Title: Mus musculus Cystm1 (Cysteine-rich and transmembrane domain-containing protein 1) [Q8K353]

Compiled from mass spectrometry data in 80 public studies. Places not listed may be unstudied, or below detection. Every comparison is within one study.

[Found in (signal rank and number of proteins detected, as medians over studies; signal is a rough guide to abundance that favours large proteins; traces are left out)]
- intestine; no. 970 of 7800 (2 studies, 670 to 1300)
- saliva; no. 620 of 2200 (1 study)
- hepatoma cells; no. 1300 of 8600 (1 study)
- prostate; no. 900 of 3100 (2 studies, 640 to 1200)
- intestinal epithelial cells; no. 1500 of 7300 (1 study)
- stomach; no. 1600 of 7700 (3 studies, 490 to 1700)
- large intestine; no. 1700 of 7300 (1 study)
- lung; no. 1600 of 7000 (7 studies, 760 to 3300)
- pancreas; no. 1700 of 7400 (2 studies, 1300 to 2200)
- kidney; no. 1700 of 6600 (9 studies, middle half 1400 to 2000)
- pancreatic islets; no. 2000 of 7200 (2 studies, 1600 to 2300)
- cardiomyocytes; no. 1900 of 5500 (1 study)
- brain; no. 2300 of 7400 (7 studies, 1200 to 3500)
- jejunum; no. 2100 of 5400 (3 studies, 1200 to 2400)
- kidney glomerulus; no. 2700 of 8800 (1 study)
- hypothalamus; no. 2400 of 6700 (4 studies, 1900 to 3000)
- lung adenocarcinoma cells; no. 2300 of 5500 (1 study)
- BV-2 cells; no. 2900 of 8100 (1 study)
- left ventricle; no. 2300 of 5000 (2 studies, 2000 to 2500)
- spinal cord; no. 2400 of 5400 (2 studies, 1600 to 3200)
- skeletal muscle; no. 2200 of 4600 (5 studies, 1300 to 3500)
- Paneth cells; no. 2300 of 4600 (1 study)
- intestinal organoids; no. 2500 of 5300 (2 studies, 1800 to 3100)
- colon epithelium (Mus musculus with Citrobacter rodentium); no. 2700 of 6300 (1 study)
- podocytes; no. 2200 of 3500 (1 study)
- striatum; no. 3000 of 6100 (2 studies, 1800 to 4100)
- mIMCD3 cells; no. 2800 of 5400 (1 study)
- hippocampus; no. 3200 of 6600 (6 studies, 1100 to 5000)
- small intestine epithelium; no. 2700 of 4200 (2 studies, 2400 to 3000)
- blastocyst; no. 2700 of 4200 (1 study)
- Paneth cells (Mus musculus with Salmonella enterica); no. 2800 of 4600 (1 study)
- heart; no. 2900 of 4900 (5 studies, 1300 to 4700)
- iKras PDAC cells; no. 3000 of 5100 (1 study)
- hepatocytes; no. 3200 of 5900 (2 studies, 2400 to 4000)
- cerebral cortex; no. 3600 of 6600 (3 studies, 1500 to 4600)
- small intestine; no. 3300 of 5200 (1 study)
- colon (Mus musculus with Citrobacter rodentium); no. 3200 of 4700 (1 study)
- cerebellum; no. 3900 of 6900 (3 studies, 1500 to 4700)
- MutuDC cells; no. 3900 of 6400 (1 study)
- epididymal white adipose tissue; no. 4000 of 6700 (2 studies, 3800 to 4300)
- liver; no. 3800 of 5800 (4 studies, 1400 to 4600)
- microglia; no. 4700 of 8300 (2 studies, 4300 to 5100)
- Neuro-2a cells; no. 4500 of 7200 (2 studies, 4300 to 4800)
- dorsal root ganglion; no. 5000 of 7900 (3 studies, 3600 to 6500)
- thalamus; no. 5400 of 8800 (1 study)

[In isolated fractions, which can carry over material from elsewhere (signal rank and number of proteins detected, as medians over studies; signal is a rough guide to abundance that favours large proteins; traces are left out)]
- B16-F1 cells, extracellular vesicles; no. 400 of 1500 (1 study)
- B16-F1R2 cells, extracellular vesicles; no. 420 of 1500 (1 study)

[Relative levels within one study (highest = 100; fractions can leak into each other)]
- lung 100, kidney 55
- BV-2 cells 100, microglia 21
- stomach 100, lung 27, large intestine 23, brain 19, down to gonadal adipose tissue 3
- dorsal spinal cord 100, dorsal root ganglion 41
- fractions of 4T1 cells: small extracellular vesicles 100, 2800 g pellet 13, blebbisomes 11, motile vesicles 9, down to large extracellular vesicles 9

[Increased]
- brain of C57BL/6J mice | 4 weeks vs 1 week of age | 2x (n=9)
- mouse embryonic fibroblasts and early iPSC colonies during reprogramming with Yamanaka factors | CYLD-deficient vs wild-type, day 3 of reprogramming | quantified only in KO day 3 (n=3)
- inguinal white adipose tissue of adult male C57BL/6J mice | high-fat diet-induced obesity vs chow-fed control | 6.5x (n=5)
- kidney of C57BL/6J mice | 4 weeks vs 1 week of age | 2.1x (n=10)
- mouse embryonic fibroblast (MEF) cells | osmotic stress (sucrose 450 mosm/L, 24 h) vs control medium, both Bpgm knockdown | 3.6x (n=5)
- pancreatic islets of female mice | beta-cell Vps41 knockout vs floxed control | 1.6x (n=3)

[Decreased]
- mouse MBEC4 brain microvascular endothelial cells | low arginine vs normal arginine medium, both with DMSO | 1.6x (n=3)

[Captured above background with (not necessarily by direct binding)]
- anti-HA lysosome immunoprecipitates from mouse Neuro-2a neuroblastoma cells | TMEM192-3xHA anti-HA LysoIP vs untagged background, cells without human APOE | 9.2x (n=3)
- anti-HA lysosome immunoprecipitates from mouse Neuro-2a neuroblastoma cells | TMEM192-3xHA anti-HA LysoIP vs untagged background, cells expressing human APOE4 | 9x (n=3)
- streptavidin pull-downs from striatum of adult mice with APEX2 expressed in dopaminergic neurons | APEX2 labeling vs APEX2-negative control | quantified only in Str APEX2 (n=4)

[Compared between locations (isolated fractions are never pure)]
- extracellular vesicles from mouse 4T1 breast cancer cells | MoVes vs small EVs | 9.4x lower (n=3)
- Mus musculus | dorsal spinal cord vs dorsal root ganglia | 2.3x higher (n=6)
- Mus musculus | podocytes vs endothelial cells | quantified only in podocyte (n=5)